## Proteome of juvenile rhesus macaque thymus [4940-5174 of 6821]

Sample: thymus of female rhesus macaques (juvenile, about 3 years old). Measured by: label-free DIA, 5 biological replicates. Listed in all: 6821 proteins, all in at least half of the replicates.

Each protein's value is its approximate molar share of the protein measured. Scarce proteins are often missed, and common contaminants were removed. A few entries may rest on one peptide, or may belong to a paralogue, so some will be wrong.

A0A1D5Q0B6: 4.9 ppm; A0A1D5R9A7: 4.9 ppm; SRR (Serine racemase) [F7DQ15]: 4.9 ppm; SPEN (Msx2-interacting protein) [A0A1D5R6E8]: 4.9 ppm; ACOX2 (Acyl-coenzyme A oxidase) [F7HJA0]: 4.9 ppm; RUSF1 (RUS family member 1) [F6REH0]: 4.9 ppm; ANAPC7 (Anaphase-promoting complex subunit 7) [G7N5G4]: 4.9 ppm; SLC1A4 (Amino acid transporter) [G7NA69]: 4.9 ppm; RNF14 (E3 ubiquitin-protein ligase RNF14) [F6ZID0]: 4.9 ppm; ERI1 (3'-5' exoribonuclease 1) [H9EX66]: 4.9 ppm; TRIOBP (TRIO and F-actin binding protein) [A0A1D5Q6M8]: 4.9 ppm; F7GVM8: 4.9 ppm; MIA2 (Melanoma inhibitory activity protein 2) [F7DDH4]: 4.9 ppm; A0A1D5QUP6: 4.9 ppm; MPZL1 (Myelin protein zero like 1) [H9YWR2]: 4.9 ppm; DDB2 (DNA damage-binding protein 2) [F6ST49]: 4.9 ppm; MMP9 (Matrix metalloproteinase-9) [F6W5A7]: 4.9 ppm; MYO6 (Unconventional myosin-VI) [A7XBL5]: 4.9 ppm; VPS8 (Vacuolar protein sorting-associated protein 8 homolog) [A0A1D5QK10]: 4.9 ppm; DCAF13 (DDB1- and CUL4-associated factor 13) [H9F6A3]: 4.9 ppm; BRIX1 (Ribosome biogenesis protein BRX1 homolog) [A0A1D5RA59]: 4.9 ppm.
NGB (Neuroglobin) [H9ETU8]: 4.9 ppm; KAT6A (Histone acetyltransferase) [F7FSM6]: 4.9 ppm; PHYH (Phytanoyl-CoA dioxygenase, peroxisomal) [D7SD69]: 4.9 ppm; RDH11 (NADP-retinol dehydrogenase) [F7C225]: 4.9 ppm; NDUFAF5 (Arginine-hydroxylase NDUFAF5, mitochondrial) [F7EJI0]: 4.9 ppm; S100A16 (Protein S100) [H9Z3V3]: 4.9 ppm; CFD (Complement factor D) [F6YBP7]: 4.9 ppm; DUSP3 (Dual specificity protein phosphatase) [F7C5I2]: 4.8 ppm; TUBGCP4 (Gamma-tubulin complex component) [A0A1D5QGH8]: 4.8 ppm; RHOF (Ras homolog family member F, filopodia associated) [F7GHJ2]: 4.8 ppm; EGK_07926 (Fructose-1,6-bisphosphatase isozyme 2) [G7NF35]: 4.8 ppm; GLYAT (Glycine N-acyltransferase-like protein) [F7HA37]: 4.8 ppm; ARHGEF18 (Rho guanine nucleotide exchange factor 18 isoform b) [H9F3R2]: 4.8 ppm; MED18 (Mediator of RNA polymerase II transcription subunit 18) [F6R857]: 4.8 ppm; GINS3 (DNA replication complex GINS protein PSF3) [F7EA40]: 4.8 ppm; APOBEC3A (DNA dC->dU-editing enzyme APOBEC-3G) [F6M3K4]: 4.8 ppm; UQCC1 (Ubiquinol-cytochrome c reductase complex assembly factor 1) [F7D3D8]: 4.8 ppm; SMG6 (Telomerase-binding protein EST1A) [F7FDL6]: 4.8 ppm; PIGU (Phosphatidylinositol glycan anchor biosynthesis class U) [F6UA73]: 4.8 ppm; GLMN (Glomulin, FKBP associated protein) [F6ST95]: 4.8 ppm; WDR11 (WD repeat-containing protein 11) [F7ELQ5]: 4.8 ppm.
EGK_09066 (N-sulfoglucosamine sulfohydrolase) [G7NH74]: 4.8 ppm; STAMBPL1 (Tumor necrosis factor receptor superfamily member 6) [A0A1D5R6H4]: 4.8 ppm; PLXNB2 (Plexin-B2) [F7E8S5]: 4.8 ppm; DCUN1D5 (DCN1-like protein) [F7DJV7]: 4.8 ppm; SERPINA6 (Corticosteroid-binding globulin) [F7F6V9]: 4.8 ppm; SPG11 (SPG11 vesicle trafficking associated, spatacsin) [A0A1D5Q100]: 4.8 ppm; F7F708: 4.8 ppm; TEX10 (Testis-expressed protein 10) [A0A1D5R8M0]: 4.8 ppm; DNAAF10 (Dynein axonemal assembly factor 10) [H9EU79]: 4.8 ppm; CD86 (T-lymphocyte activation antigen CD86) [A0A1D5QAX6]: 4.8 ppm; PSMD10 (26S proteasome non-ATPase regulatory subunit 10) [A0A1D5QZ92]: 4.8 ppm; CCDC186 (CTCL tumor antigen L14-2) [G7N162]: 4.8 ppm; F7DIK0: 4.8 ppm; ABI3BP (ABI family member 3 binding protein) [F7HFX2]: 4.8 ppm; WDR75 (WD repeat-containing protein 75) [F7FX33]: 4.8 ppm; F7GHV7: 4.8 ppm; DECR2 (Peroxisomal 2,4-dienoyl-CoA reductase [(3E)-enoyl-CoA-producing]) [F6WJI8]: 4.8 ppm; TOR1B (Torsin family 1 member B) [F7GVH5]: 4.8 ppm; PATZ1 (POZ/BTB and AT hook containing zinc finger 1) [A0A1D5RJ62]: 4.8 ppm; FADD (FAS-associated death domain protein) [G7NBN7]: 4.8 ppm; SYAP1 (Synapse-associated protein 1) [G7NSB4]: 4.7 ppm.
C1orf163 (Cytochrome c oxidase assembly factor 7) [G7MH09]: 4.7 ppm; SLC27A1 (Arachidonate--CoA ligase) [G7NMS0]: 4.7 ppm; LOC694538 (Guanylate binding protein 3) [F7A8B5]: 4.7 ppm; NDUFAF7 (Protein arginine methyltransferase NDUFAF7) [F7GTQ9]: 4.7 ppm; TMEM65 (Transmembrane protein 65) [H9F877]: 4.7 ppm; A0A1D5QU54: 4.7 ppm; PPFIBP2 (PPFIA binding protein 2) [F7ARI0]: 4.7 ppm; A0A1D5QCE2: 4.7 ppm; COMMD5 (COMM domain-containing protein 5) [F7BU70]: 4.7 ppm; METTL10 (Methyltransferase-like protein 10) [H9EZ03]: 4.7 ppm; OSBPL9 (Oxysterol-binding protein) [F6R3Q2]: 4.7 ppm; EFNB1 (Ephrin-B1) [F7H0J3]: 4.7 ppm; PLCL1 (Phosphoinositide phospholipase C) [H9ERR5]: 4.7 ppm; EGK_19148 (Testis-specific Y-encoded-like protein 5) [G7MZT7]: 4.7 ppm; SYNE2 (Nesprin-2) [A0A1D5R2A3]: 4.7 ppm; MRPS15 (Small ribosomal subunit protein uS15m) [F6TU46]: 4.7 ppm; NSUN5 (28S rRNA (cytosine-C(5))-methyltransferase) [F7G8Y6]: 4.7 ppm; A0A1D5QA04: 4.7 ppm; DAB2 (DAB adaptor protein 2) [F7H970]: 4.7 ppm; GLCCI1 (Glucocorticoid induced 1) [A0A1D5QXK2]: 4.7 ppm; A0A1D5R185 (Ig-like domain-containing protein): 4.7 ppm.
A0A1D5QM52: 4.7 ppm; SMG9 (Nonsense-mediated mRNA decay factor SMG9) [F6Z1W2]: 4.7 ppm; MCU (Calcium uniporter protein) [A0A1D5QDI3]: 4.7 ppm; HDHD3 (Haloacid dehalogenase-like hydrolase domain-containing protein 3) [F7GY57]: 4.7 ppm; SLC44A1 (Choline transporter-like protein) [A0A1D5Q3K6]: 4.7 ppm; GPALPP1 (GPALPP motifs-containing protein 1) [F6TXN0]: 4.7 ppm; OXR1 (Oxidation resistance protein 1) [F7DKP2]: 4.7 ppm; C6 (Complement component C6) [F7HG52]: 4.7 ppm; A0A1D5QJJ3: 4.7 ppm; TMEM41A (Transmembrane protein 41A) [F7HP78]: 4.7 ppm; SNUPN (Snurportin-1) [F6SEX2]: 4.7 ppm; F6QYY5: 4.7 ppm; CD151 (Tetraspanin) [F7BM98]: 4.7 ppm; DPH5 (diphthine methyl ester synthase) [F6S1G5]: 4.7 ppm; MAGED2 (MAGE family member D2) [F7E9N0]: 4.7 ppm; CEMIP2 (hyaluronoglucosaminidase) [F7C0J3]: 4.7 ppm; NCOR2 (Nuclear receptor corepressor 2) [I0FWN5]: 4.7 ppm; CCNY (Cyclin Y) [I0FLH7]: 4.7 ppm; WDR81 (WD repeat-containing protein 81 isoform 1) [H9FG51]: 4.7 ppm; RANGRF (Ran guanine nucleotide release factor) [F7FV40]: 4.7 ppm; CLEC2L (C-type lectin domain family 2 member L) [A0A1D5RDA6]: 4.7 ppm.
SPTB (Spectrin beta chain) [A0A1D5Q6B2]: 4.7 ppm; F7FC03: 4.7 ppm; APOB (Apolipoprotein B-100) [A0A1D5QKX6]: 4.7 ppm; DDHD2 (DDHD domain containing 2) [G7MZ47]: 4.7 ppm; VPS52 (Vacuolar protein sorting-associated protein 52 homolog) [F7H853]: 4.7 ppm; NKTR (peptidylprolyl isomerase) [F7HRK1]: 4.7 ppm; LIX1L (Limb and CNS expressed 1 like) [F7GPQ7]: 4.7 ppm; HBG (Hemoglobin subunit gamma) [P68077]: 4.6 ppm; INMT (Indolethylamine N-methyltransferase isoform 1) [F7HSK5]: 4.6 ppm; RIC8A (Synembryn) [F7D1Y9]: 4.6 ppm; F7HSA4: 4.6 ppm; A0A1D5QUY2: 4.6 ppm; ABHD5 (1-acylglycerol-3-phosphate O-acyltransferase ABHD5) [F6SHS5]: 4.6 ppm; A0A1D5Q808: 4.6 ppm; POM121C (Nuclear envelope pore membrane protein POM 121C) [H9G2L4]: 4.6 ppm; A0A1D5Q686: 4.6 ppm; A0A1D5Q2E0: 4.6 ppm; TMLHE (Trimethyllysine dioxygenase, mitochondrial) [G7NSZ0]: 4.6 ppm; PODN (Podocan) [F6SJS8]: 4.6 ppm; OSBPL11 (Oxysterol-binding protein) [F7H2Z4]: 4.6 ppm; TK1 (Thymidine kinase) [F7EHR2]: 4.6 ppm.
ARMCX3 (Armadillo repeat-containing X-linked protein 3) [F6RKR8]: 4.6 ppm; BRPF1 (Bromodomain and PHD finger containing 1) [F7B679]: 4.6 ppm; FSIP1 (Fibrous sheath-interacting protein 1) [F6WIX2]: 4.6 ppm; INF2 (Inverted formin-2) [F6W4E9]: 4.6 ppm; STK25 (non-specific serine/threonine protein kinase) [A0A1D5Q1Q1]: 4.6 ppm; GALNT7 (Polypeptide N-acetylgalactosaminyltransferase) [F6ZUC7]: 4.6 ppm; A0A1D5R0S4: 4.6 ppm; FOXJ2 (Forkhead box J2) [G7N5W4]: 4.6 ppm; RGS12 (Regulator of G-protein signaling 12) [A0A1D5QJ26]: 4.6 ppm; CNNM3 (Metal transporter) [F7HCJ3]: 4.6 ppm; BCAT1 (Branched-chain-amino-acid aminotransferase) [A0A1D5Q6Y3]: 4.6 ppm; STIM2 (Stromal interaction molecule 2) [A0A1D5QN24]: 4.6 ppm; MORC2 (MORC family CW-type zinc finger 2) [F6TKT8]: 4.6 ppm; AKAP13 (A-kinase anchor protein 13) [F6WPW9]: 4.6 ppm; GTF3C5 (General transcription factor 3C polypeptide 5) [F6WYV5]: 4.6 ppm; A0A1D5RC87 (TXLNGX): 4.6 ppm; GDAP1 (Ganglioside-induced differentiation-associated protein 1) [F6X699]: 4.6 ppm; EGK_04325 (RILP-like protein 1) [G7N698]: 4.6 ppm; GUCY1A1 (Guanylate cyclase soluble subunit alpha-1) [G7MS69]: 4.6 ppm; F6PWV4: 4.6 ppm; CCDC6 (Coiled-coil domain containing 6) [A0A1D5RKH8]: 4.6 ppm.
A0A1D5QPJ3: 4.6 ppm; OGFOD3 (2-oxoglutarate and iron-dependent oxygenase domain-containing protein 3) [F6QPC2]: 4.6 ppm; BIRC2 (Baculoviral IAP repeat containing 2) [A0A1D5QAD5]: 4.6 ppm; A0A1D5Q9Q0: 4.6 ppm; SEC24D (SEC24 homolog D, COPII coat complex component) [F7FBH2]: 4.6 ppm; WDR74 (WD repeat-containing protein 74) [G7NCR9]: 4.6 ppm; MVK (Mevalonate kinase) [F6UC44]: 4.6 ppm; FARP1 (FERM, ARHGEF and pleckstrin domain-containing protein 1) [F7H3I7]: 4.6 ppm; EMC4 (ER membrane protein complex subunit 4) [F7EP33]: 4.6 ppm; MIOS (GATOR2 complex protein MIOS) [A0A1D5QIT7]: 4.6 ppm; MRPS35 (28S ribosomal protein S35, mitochondrial isoform 1) [F7DXV5]: 4.6 ppm; SUZ12 (SUZ12 polycomb repressive complex 2 subunit) [F6PUM4]: 4.6 ppm; A0A1D5QF64: 4.5 ppm; ALDH1A3 (Aldehyde dehydrogenase 1 family member A3) [F7H3Z0]: 4.5 ppm; ITGA5 (Integrin alpha-5) [F7GXE0]: 4.5 ppm; PTGS1 (Prostaglandin G/H synthase 1) [A0A1D5Q8P3]: 4.5 ppm; GYG2 (glycogenin glucosyltransferase) [A0A1D5RFR3]: 4.5 ppm; A0A1D5QEY6: 4.5 ppm; TFB1M (rRNA adenine N(6)-methyltransferase) [F6VAH2]: 4.5 ppm; MTM1 (Myotubularin) [F6Z4P3]: 4.5 ppm; RAB2B (small monomeric GTPase) [F6VE85]: 4.5 ppm.
NEDD1 (Protein NEDD1) [F6TTW3]: 4.5 ppm; TRAPPC12 (Trafficking protein particle complex subunit 12) [F6QS63]: 4.5 ppm; A0A1D5RDD2: 4.5 ppm; A0A1D5QBS2: 4.5 ppm; ERICH1 (Glutamate rich 1) [F6QB67]: 4.5 ppm; EGK_11636 (Aminomethyltransferase) [G7MIM3]: 4.5 ppm; F6YGN4: 4.5 ppm; ITPK1 (Inositol-tetrakisphosphate 1-kinase) [F6R3F2]: 4.5 ppm; LOC114670386 (Proline dehydrogenase) [A0A1D5QK76]: 4.5 ppm; FCHO1 (FCH and mu domain containing endocytic adaptor 1) [A0A1D5R6H7]: 4.5 ppm; ACACA (Acetyl-CoA carboxylase 1) [F7H9H5]: 4.5 ppm; EGK_12249 (NCBP2 antisense 2 (head to head)) [F7FVX1]: 4.5 ppm; NOX3 (NADPH oxidase 3) [F7DQ72]: 4.5 ppm; SLC16A3 (Solute carrier family 16 member 3) [F6R637]: 4.5 ppm; GNAI1 (Guanine nucleotide-binding protein G(i) subunit alpha-1) [F7EZT2]: 4.5 ppm; UBE2O ((E3-independent) E2 ubiquitin-conjugating enzyme) [F7D5M6]: 4.5 ppm; TAF11 (TATA-box binding protein associated factor 11) [A0A1D5QA17]: 4.5 ppm; IL1RAP (Interleukin-1 receptor accessory protein) [F6ZL12]: 4.5 ppm; F6S139: 4.5 ppm; FKBP10 (peptidylprolyl isomerase) [F7H5Q0]: 4.5 ppm; A0A1D5Q7S9: 4.5 ppm.
EGK_03470 (Complex 1 LYR protein domain-containing protein) [F7A7R3]: 4.5 ppm; A0A1D5Q3X8: 4.5 ppm; A0A1D5RI29: 4.5 ppm; NOP14 (NOP14 nucleolar protein) [A0A1D5RL48]: 4.5 ppm; EGK_12629 (Exportin-6) [G7NQG0]: 4.5 ppm; FIBP (FGF1 intracellular binding protein) [F7F859]: 4.5 ppm; F6PIR9: 4.5 ppm; ARHGAP26 (Rho GTPase-activating protein 26) [F6VDT1]: 4.5 ppm; EGK_16825 (Rap guanine nucleotide exchange factor 6) [G7MTY0]: 4.5 ppm; NECTIN1 (Nectin-1) [F7HBK3]: 4.5 ppm; MRTFB (Myocardin related transcription factor B) [F7H4J5]: 4.5 ppm; PODXL (Podocalyxin) [F7HPD4]: 4.5 ppm; BRMS1 (BRMS1 transcriptional repressor and anoikis regulator) [F6XMN8]: 4.5 ppm; A0A1D5QIY5: 4.5 ppm; F6WWV1: 4.5 ppm; ESS2 (Ess-2 splicing factor homolog) [A0A1D5QU64]: 4.5 ppm; POLG (DNA polymerase subunit gamma-1) [F6VGG2]: 4.5 ppm; TATDN1 (Deoxyribonuclease TATDN1) [F6SCF5]: 4.5 ppm; MTG1 (Mitochondrial GTPase 1) [H9G1T8]: 4.5 ppm; ALG8 (Alpha-1,3-glucosyltransferase) [A0A1D5QEP6]: 4.4 ppm; SLC12A7 (Solute carrier family 12 member 7) [A0A1D5QBE7]: 4.4 ppm.
F6QXH9: 4.4 ppm; RAB3IL1 (RAB3A interacting protein like 1) [F6S434]: 4.4 ppm; TRUB1 (Pseudouridylate synthase TRUB1) [F7FWZ2]: 4.4 ppm; F6XSH8: 4.4 ppm; TBC1D9 (TBC1 domain family member 9) [F6VNY0]: 4.4 ppm; EHMT1 ([histone H3]-lysine(9) N-methyltransferase) [A0A1D5R4M1]: 4.4 ppm; PPP1R13L (Protein phosphatase 1 regulatory subunit 13 like) [F6YS07]: 4.4 ppm; F7E1I7: 4.4 ppm; A0A1D5Q2Z9: 4.4 ppm; CAMKMT (Calmodulin-lysine N-methyltransferase) [F7HIR5]: 4.4 ppm; PAPOLG (polynucleotide adenylyltransferase) [F6ZYY6]: 4.4 ppm; BCL10 (B-cell lymphoma/leukemia 10) [F6TY58]: 4.4 ppm; PAX1 (Paired box 1) [F6RH10]: 4.4 ppm; RAP2A (Ras-related protein Rap-2) [F7GCR4]: 4.4 ppm; EIF4G3 (Eukaryotic translation initiation factor 4 gamma 3) [A0A1D5QF97]: 4.4 ppm; PPOX (Protoporphyrinogen oxidase) [F6WU54]: 4.4 ppm; EGK_03478 (FGFR1 oncogene partner 2) [G7N6K9]: 4.4 ppm; CBLB (E3 ubiquitin-protein ligase CBL) [A0A1D5Q8S8]: 4.4 ppm; CACNA2D1 (Voltage-dependent calcium channel subunit alpha-2/delta-1) [H9F8U9]: 4.4 ppm; A0A1D5QWG2: 4.4 ppm; ALG9 (Mannosyltransferase) [F6QIQ1]: 4.4 ppm.
GINS4 (DNA replication complex GINS protein SLD5) [F7E9E1]: 4.4 ppm; ACSM3 (medium-chain acyl-CoA ligase) [F7APW8]: 4.4 ppm; NOC4L (Nucleolar complex associated 4 homolog) [F7HF96]: 4.4 ppm; TJAP1 (Tight junction associated protein 1) [F7FAD7]: 4.4 ppm.